APEH, Acylaminoacyl-peptide hydrolase, Chlorocebus sabaeus [A0A0D9RR27]

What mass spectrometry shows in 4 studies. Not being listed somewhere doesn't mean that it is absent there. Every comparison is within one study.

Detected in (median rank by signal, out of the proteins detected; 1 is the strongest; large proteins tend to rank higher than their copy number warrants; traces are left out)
- COS-7 cells  rank 2900 of 7900 (1 study)
- Vero E6 cells  rank 2500 of 5100 (2 studies, 2000 to 3100)
- Vero E6 cells (Chlorocebus sabaeus with Severe acute respiratory syndrome coronavirus 2)  rank 2700 of 4400 (3 studies, 930 to 3000)